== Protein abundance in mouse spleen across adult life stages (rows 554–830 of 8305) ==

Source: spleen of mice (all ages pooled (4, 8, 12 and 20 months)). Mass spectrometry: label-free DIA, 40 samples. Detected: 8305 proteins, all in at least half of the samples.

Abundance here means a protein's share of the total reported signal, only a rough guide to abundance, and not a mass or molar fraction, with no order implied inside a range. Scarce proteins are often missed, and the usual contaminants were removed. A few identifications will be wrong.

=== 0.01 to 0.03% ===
- Acaa2 3-ketoacyl-CoA thiolase, mitochondrial [Q8BWT1]
- Acat1 Acetyl-CoA acetyltransferase, mitochondrial [Q8QZT1]
- Acin1 Apoptotic chromatin condensation inducer in the nucleus [Q9JIX8]
- Acp1 Low molecular weight phosphotyrosine protein phosphatase [Q9D358]
- Ada Adenosine deaminase [P03958]
- Adh5 Alcohol dehydrogenase class-3 [P28474]
- Adk Adenosine kinase [P55264]
- Ahsp Alpha-hemoglobin-stabilizing protein [Q9CY02]
- Ak2 Adenylate kinase 2, mitochondrial [Q9WTP6]
- Alad Delta-aminolevulinic acid dehydratase [P10518]
- Alyref THO complex subunit 4 [O08583]
- Amy2a5 Pancreatic alpha-amylase 2a5 [P00688]
- Anxa4 Annexin A4 [P97429]
- Ap2b1 AP-2 complex subunit beta [Q9DBG3]
- Ap2m1 AP-2 complex subunit mu [P84091]
- Ap2s1 AP-2 complex subunit sigma [P62743]
- Api5 Apoptosis inhibitor 5 [O35841]
- Arf4 ADP-ribosylation factor 4 [P61750]
- Arhgap1 Rho GTPase-activating protein 1 [Q5FWK3]
- Arhgap25 Rho GTPase-activating protein 25 [Q8BYW1]
- Arhgef1 Rho guanine nucleotide exchange factor 1 [Q61210]
- Arid1a AT-rich interactive domain-containing protein 1A [A2BH40]
- Arl8b ADP-ribosylation factor-like protein 8B [Q9CQW2]
- Arpc5l Actin-related protein 2/3 complex subunit 5-like protein [Q9D898]
- Ass1 Argininosuccinate synthase [P16460]
- Atp2a2 Sarcoplasmic/endoplasmic reticulum calcium ATPase 2 [O55143]
- Atp5f1e ATP synthase F(1) complex subunit epsilon, mitochondrial [P56382]
- Atp5me ATP synthase F(0) complex subunit e, mitochondrial [Q06185]
- Atp5pf ATP synthase peripheral stalk subunit F6, mitochondrial [P97450]
- Atp6v1b2 V-type proton ATPase subunit B, brain isoform [P62814]
- Atp6v1e1 V-type proton ATPase subunit E 1 [P50518]
- Atpif1 ATP synthase F1 subunit epsilon [E9PV44]
- Bcat2 Branched-chain-amino-acid aminotransferase, mitochondrial [O35855]
- Bgn Biglycan [P28653]
- Bin1 Myc box-dependent-interacting protein 1 [O08539]
- Bin2 Bridging integrator 2 [D3Z6Q9]
- Blvra Biliverdin reductase A [Q9CY64]
- Bsg Basigin [P18572]
- C1qbp Complement component 1 Q subcomponent-binding protein, mitochondrial [O35658]
- C3 Complement C3 [P01027]
- Camp Cathelicidin antimicrobial peptide [P51437]
- Cand1 Cullin-associated NEDD8-dissociated protein 1 [Q6ZQ38]
- Capn1 Calpain-1 catalytic subunit [O35350]
- Capn2 Calpain-2 catalytic subunit [O08529]
- Capns1 Calpain small subunit 1 [O88456]
- Cbr1 Carbonyl reductase [NADPH] 1 [P48758]
- Cbx5 Chromobox protein homolog 5 [Q61686]
- Cct6a T-complex protein 1 subunit zeta [P80317]
- Cd36 Platelet glycoprotein 4 [Q08857]
- Cd38 ADP-ribosyl cyclase/cyclic ADP-ribose hydrolase 1 [P56528]
- Cd47 Leukocyte surface antigen CD47 [Q61735]
- Cdc37 Hsp90 co-chaperone Cdc37 [Q61081]
- Celf2 CUGBP Elav-like family member 2 [Q9Z0H4]
- Chmp4b Charged multivesicular body protein 4b [Q9D8B3]
- Clta Clathrin light chain A [O08585]
- Cnbp CCHC-type zinc finger nucleic acid binding protein [P53996]
- Col6a1 Collagen alpha-1(VI) chain [Q04857]
- Col6a2 Collagen alpha-2(VI) chain [Q02788]
- Col6a3 Collagen, type VI, alpha 3 [E9PWQ3]
- Coro1c Coronin-1C [Q9WUM4]
- Creg1 Protein CREG1 [O88668]
- Crip2 Cysteine-rich protein 2 [Q9DCT8]
- Cstb Cystatin-B [Q62426]
- Ctsa Lysosomal protective protein [P16675]
- Ctsh Pro-cathepsin H [P49935]
- Cuta Protein CutA [Q9CQ89]
- Cyb5a Cytochrome b5 [P56395]
- Cyb5b Cytochrome b5 type B [Q9CQX2]
- Cyb5r3 NADH-cytochrome b5 reductase 3 [Q9DCN2]
- Cyba Cytochrome b-245 light chain [Q61462]
- Dad1 Dolichyl-diphosphooligosaccharide--protein glycosyltransferase subunit DAD1 [P61804]
- Dars1 Aspartate--tRNA ligase, cytoplasmic [Q922B2]
- Dglucy D-glutamate cyclase, mitochondrial [Q8BH86]
- Dhx15 ATP-dependent RNA helicase DHX15 [O35286]
- Dhx9 ATP-dependent RNA helicase A [O70133]
- Dlat Dihydrolipoyllysine-residue acetyltransferase component of pyruvate dehydrogenase complex, mitochondrial [Q8BMF4]
- Dlst Dihydrolipoyllysine-residue succinyltransferase component of 2-oxoglutarate dehydrogenase complex, mitochondrial [Q9D2G2]
- Dnaja2 DnaJ homolog subfamily A member 2 [Q9QYJ0]
- Eif2s1 Eukaryotic translation initiation factor 2 subunit 1 [Q6ZWX6]
- Eif2s3x Eukaryotic translation initiation factor 2 subunit 3, X-linked [Q9Z0N1]
- Eif3b Eukaryotic translation initiation factor 3 subunit B [Q8JZQ9]
- Eif4a3 Eukaryotic initiation factor 4A-III [Q91VC3]
- Eif4b Eukaryotic translation initiation factor 4B [Q8BGD9]
- Eif4e Eukaryotic translation initiation factor 4E [P63073]
- Eif4h Eukaryotic translation initiation factor 4H [Q9WUK2]
- Elob Elongin-B [P62869]
- Ephx1 Epoxide hydrolase 1 [Q9D379]
- Epx Eosinophil peroxidase [P49290]
- Erh Enhancer of rudimentary homolog [P84089]
- Erp29 Endoplasmic reticulum resident protein 29 [P57759]
- Erp44 Endoplasmic reticulum resident protein 44 [Q9D1Q6]
- Esyt1 Extended synaptotagmin-1 [Q3U7R1]
- Etf1 Eukaryotic peptide chain release factor subunit 1 [Q8BWY3]
- Fabp4 Fatty acid-binding protein, adipocyte [P04117]
- Fau Ubiquitin-like FUBI-ribosomal protein eS30 fusion protein [P62862]
- Fh Fumarate hydratase, mitochondrial [P97807]
- Fubp1 Far upstream element-binding protein 1 [Q91WJ8]
- Ganab Neutral alpha-glucosidase AB [Q8BHN3]
- Gclm Glutamate--cysteine ligase regulatory subunit [O09172]
- Gda Guanine deaminase [Q9R111]
- Gdi1 Rab GDP dissociation inhibitor alpha [P50396]
- Gdpd2 Glycerophosphoinositol inositolphosphodiesterase GDPD2 [Q9ESM6]
- Glb1 Beta-galactosidase [P23780]
- Glo1 Lactoylglutathione lyase [Q9CPU0]
- Gmfg Glia maturation factor gamma [Q9ERL7]
- Gnai3 Guanine nucleotide-binding protein G(i) subunit alpha-3 [Q9DC51]
- Gng2 Guanine nucleotide-binding protein G(I)/G(S)/G(O) subunit gamma-2 [P63213]
- Gng5 Guanine nucleotide-binding protein G(I)/G(S)/G(O) subunit gamma-5 [Q80SZ7]
- Got1 Aspartate aminotransferase, cytoplasmic [P05201]
- Grb2 Growth factor receptor-bound protein 2 [Q60631]
- Grhpr Glyoxylate reductase/hydroxypyruvate reductase [Q91Z53]
- Gsr Glutathione reductase, mitochondrial [P47791]
- Gsta3 Glutathione S-transferase A3 [P30115]
- Gsta4 Glutathione S-transferase A4 [P24472]
- H1-1 Histone H1.1 [P43275]
- H2-DMb2 H2-M beta 2 [Q31099]
- Hadha Trifunctional enzyme subunit alpha, mitochondrial [Q8BMS1]
- Hnrnph2 Heterogeneous nuclear ribonucleoprotein H2 [P70333]
- Hnrnpr Heterogeneous nuclear ribonucleoprotein R [Q8VHM5]
- Hprt1 Hypoxanthine-guanine phosphoribosyltransferase [P00493]
- Hsd11b1 11-beta-hydroxysteroid dehydrogenase 1 [P50172]
- Hsd17b10 3-hydroxyacyl-CoA dehydrogenase type-2 [O08756]
- Idh2 Isocitrate dehydrogenase [NADP], mitochondrial [P54071]
- Idh3a Isocitrate dehydrogenase [NAD] subunit alpha, mitochondrial [Q9D6R2]
- Ifitm3 Interferon-induced transmembrane protein 3 [Q9CQW9]
- Ighg1 Ig gamma-1 chain C region secreted form [P01868]
- Ighv1-22 Immunoglobulin heavy variable 1-22 [A0A075B5U7]
- Ighv1-42 Immunoglobulin heavy variable V1-42 [A0A075B5V6]
- Igkv10-96 Immunoglobulin kappa variable 10-96 [A0A140T8M1]
- Igkv3-7 Immunoglobulin kappa variable 3-7 [A0A075B5N9]
- Il16 Pro-interleukin-16 [O54824]
- Ilk Scaffold protein ILK [O55222]
- Isoc1 Isochorismatase domain-containing protein 1 [Q91V64]
- Isyna1 Inositol-3-phosphate synthase 1 [Q9JHU9]
- Jchain Immunoglobulin J chain [P01592]
- Kctd12 BTB/POZ domain-containing protein KCTD12 [Q6WVG3]
- Khdrbs1 KH domain-containing, RNA-binding, signal transduction-associated protein 1 [Q60749]
- Lamp1 Lysosome-associated membrane glycoprotein 1 [P11438]
- Lamp2 Lysosome-associated membrane glycoprotein 2 [P17047]
- Lgals3 Galectin-3 [P16110]
- Lgmn Legumain [O89017]
- Lipa Lysosomal acid lipase/cholesteryl ester hydrolase [Q9Z0M5]
- Lmna Prelamin-A/C [P48678]
- Lpp Lipoma-preferred partner homolog [Q8BFW7]
- Lrrc59 Leucine-rich repeat-containing protein 59 [Q922Q8]
- Lsm3 U6 snRNA-associated Sm-like protein LSm3 [P62311]
- Lsm4 U6 snRNA-associated Sm-like protein LSm4 [Q9QXA5]
- Ly6d Lymphocyte antigen 6D [P35459]
- Mat2a S-adenosylmethionine synthase isoform type-2 [Q3THS6]
- Matr3 Matrin-3 [Q8K310]
- Mpo Myeloperoxidase [P11247]
- Mpp1 55 kDa erythrocyte membrane protein [P70290]
- Mrps5 Small ribosomal subunit protein uS5m [Q99N87]
- Mthfd1 C-1-tetrahydrofolate synthase, cytoplasmic [Q922D8]
- Mvp Major vault protein [Q9EQK5]
- Myh11 Myosin-11 [O08638]
- Mylk Myosin light chain kinase, smooth muscle [Q6PDN3]
- Napa Alpha-soluble NSF attachment protein [Q9DB05]
- Nars1 Asparagine--tRNA ligase, cytoplasmic [Q8BP47]
- Ndufa13 NADH dehydrogenase [ubiquinone] 1 alpha subcomplex subunit 13 [Q9ERS2]
- Ndufs1 NADH-ubiquinone oxidoreductase 75 kDa subunit, mitochondrial [Q91VD9]
- Ndufs3 NADH dehydrogenase [ubiquinone] iron-sulfur protein 3, mitochondrial [Q9DCT2]
- Nedd8 Ubiquitin-like protein NEDD8 [P29595]
- Nono Non-POU domain-containing octamer-binding protein [Q99K48]
- Nop56 Nucleolar protein 56 [Q9D6Z1]
- Nop58 Nucleolar protein 58 [Q6DFW4]
- Npc2 NPC intracellular cholesterol transporter 2 [Q9Z0J0]
- Nt5c 5'(3')-deoxyribonucleotidase, cytosolic type [Q9JM14]
- Ogdh 2-oxoglutarate dehydrogenase complex component E1 [Q60597]
- Ostf1 Osteoclast-stimulating factor 1 [Q62422]
- Pafah1b3 Platelet-activating factor acetylhydrolase IB subunit alpha1 [Q61205]
- Parp1 Poly [ADP-ribose] polymerase 1 [P11103]
- Pdcd10 Programmed cell death protein 10 [Q8VE70]
- Pdha1 Pyruvate dehydrogenase E1 component subunit alpha, somatic form, mitochondrial [P35486]
- Pgm2 Phosphopentomutase [Q7TSV4]
- Pgp Glycerol-3-phosphate phosphatase [Q8CHP8]
- Phb1 Prohibitin 1 [P67778]
- Phgdh D-3-phosphoglycerate dehydrogenase [Q61753]
- Pitpna Phosphatidylinositol transfer protein alpha isoform [P53810]
- Pml Protein PML [Q60953]
- Ppp1r13b Apoptosis-stimulating of p53 protein 1 [Q62415]
- Ppt1 Palmitoyl-protein thioesterase 1 [O88531]
- Prdx4 Peroxiredoxin-4 [O08807]
- Prkar1a cAMP-dependent protein kinase type I-alpha regulatory subunit [Q9DBC7]
- Prkcb Protein kinase C beta type [P68404]
- Prmt1 Protein arginine N-methyltransferase 1 [Q9JIF0]
- Psip1 PC4 and SFRS1-interacting protein [Q99JF8]
- Psmb10 Proteasome subunit beta type-10 [O35955]
- Psmb3 Proteasome subunit beta type-3 [Q9R1P1]
- Psmb9 Proteasome subunit beta type-9 [P28076]
- Psmc1 26S proteasome regulatory subunit 4 [P62192]
- Psmc3 26S proteasome regulatory subunit 6A [O88685]
- Psmd2 26S proteasome non-ATPase regulatory subunit 2 [Q8VDM4]
- Ptms Parathymosin [Q9D0J8]
- Pycard Apoptosis-associated speck-like protein containing a CARD [Q9EPB4]
- Pyhin1 Pyrin and HIN domain-containing protein 1 [Q8BV49]
- Qdpr Dihydropteridine reductase [Q8BVI4]
- Rab10 Ras-related protein Rab-10 [P61027]
- Rab1a Ras-related protein Rab-1A [P62821]
- Rab2a Ras-related protein Rab-2A [P53994]
- Rab8b Ras-related protein Rab-8B [P61028]
- Rad23b UV excision repair protein RAD23 homolog B [P54728]
- Raly RNA-binding protein Raly [Q64012]
- Ranbp1 Ran-specific GTPase-activating protein [P34022]
- Rbbp4 Histone-binding protein RBBP4 [Q60972]
- Rbm39 RNA-binding protein 39 [Q8VH51]
- Rbm8a RNA-binding protein 8A [Q9CWZ3]
- Rcc1 Regulator of chromosome condensation [Q8VE37]
- Rnpep Aminopeptidase B [Q8VCT3]
- Rpia Ribose-5-phosphate isomerase [P47968]
- Rpl29 Large ribosomal subunit protein eL29 [P47915]
- Rpl37a Large ribosomal subunit protein eL43 [P61514]
- Rpl39 Large ribosomal subunit protein eL39 [P62892]
- Rpn2 Dolichyl-diphosphooligosaccharide--protein glycosyltransferase subunit 2 [Q9DBG6]
- Rps15 Small ribosomal subunit protein uS19 [P62843]
- Rps24 Small ribosomal subunit protein eS24 [P62849]
- Ruvbl2 RuvB-like 2 [Q9WTM5]
- S100a13 Protein S100-A13 [P97352]
- Sar1b Small COPII coat GTPase SAR1B [Q9CQC9]
- Sarnp SAP domain-containing ribonucleoprotein [Q9D1J3]
- Scp2 Sterol carrier protein 2 [P32020]
- Sdha Succinate dehydrogenase [ubiquinone] flavoprotein subunit, mitochondrial [Q8K2B3]
- Sec22b Vesicle-trafficking protein SEC22b [O08547]
- Sec61a1 Protein transport protein Sec61 subunit alpha isoform 1 [P61620]
- Sec61b Protein transport protein Sec61 subunit beta [Q9CQS8]
- Septin2 Septin-2 [P42208]
- Septin9 Septin-9 [Q80UG5]
- Serbp1 SERPINE1 mRNA-binding protein 1 [Q9CY58]
- Serpina1a Alpha-1-antitrypsin 1-1 [P07758]
- Serpinb9 Leukocyte elastase inhibitor [O08797]
- Serpinh1 Serpin H1 [P19324]
- Sf1 Splicing factor 1 [Q64213]
- Sf3b2 Splicing factor 3B subunit 2 [Q3UJB0]
- Sfxn3 Sideroflexin-3 [Q91V61]
- Slc25a11 Mitochondrial 2-oxoglutarate/malate carrier protein [Q9CR62]
- Slc25a27 Mitochondrial uncoupling protein 4 [Q9D6D0]
- Slc3a2 Amino acid transporter heavy chain SLC3A2 [P10852]
- Smc4 Structural maintenance of chromosomes protein 4 [Q8CG47]
- Snd1 Staphylococcal nuclease domain-containing protein 1 [Q78PY7]
- Snrnp70 U1 small nuclear ribonucleoprotein 70 kDa [Q62376]
- Snx5 Sorting nexin-5 [Q9D8U8]
- Sp100 Nuclear autoantigen Sp-100 [O35892]
- Spcs2 Signal peptidase complex subunit 2 [Q9CYN2]
- Srsf10 Serine/arginine-rich splicing factor 10 [Q9R0U0]
- St13 Hsc70-interacting protein [Q99L47]
- Stat5b Signal transducer and activator of transcription 5B [P42232]
- Stk4 Serine/threonine-protein kinase 4 [Q9JI11]
- Stmn1 Stathmin [P54227]
- Stom Stomatin [P54116]
- Stx7 Syntaxin-7 [O70439]
- Sumo1 Small ubiquitin-related modifier 1 [P63166]
- Surf4 Surfeit locus protein 4 [Q64310]
- Syk Tyrosine-protein kinase SYK [P48025]
- Tbca Tubulin-specific chaperone A [P48428]
- Thy1 Thy-1 membrane glycoprotein [P01831]
- Tmem109 Voltage-gated monoatomic cation channel TMEM109 [Q3UBX0]
- Tpm2 Tropomyosin beta chain [P58774]
- Tpt1 Translationally-controlled tumor protein [P63028]
- Trim28 Transcription intermediary factor 1-beta [Q62318]
- Trmt112 Multifunctional methyltransferase subunit TRM112-like protein [Q9DCG9]
- Twf2 Twinfilin-2 [Q9Z0P5]
- Txndc17 Thioredoxin domain-containing protein 17 [Q9CQM5]
- Txndc5 Thioredoxin domain-containing protein 5 [Q91W90]
- Txnl1 Thioredoxin-like protein 1 [Q8CDN6]
- U2af2 Splicing factor U2AF 65 kDa subunit [P26369]
- Uap1l1 UDP-N-acetylhexosamine pyrophosphorylase-like protein 1 [Q3TW96]
- Ube2l3 Ubiquitin-conjugating enzyme E2 L3 [P68037]
- Ubqln1 Ubiquilin-1 [Q8R317]
- Ufm1 Ubiquitin-fold modifier 1 [P61961]
- Uqcrfs1 Cytochrome b-c1 complex subunit Rieske, mitochondrial [Q9CR68]
- Vars1 Valine--tRNA ligase [Q9Z1Q9]
- Vps26a Vacuolar protein sorting-associated protein 26A [P40336]
- Vwa5a von Willebrand factor A domain-containing protein 5A [Q99KC8]
- Wars1 Tryptophan--tRNA ligase, cytoplasmic [P32921]
- Znf207 BUB3-interacting and GLEBS motif-containing protein ZNF207 [Q9JMD0]
- Znf706 Zinc finger protein 706 [Q9D115]
- Zyx Zyxin [Q62523]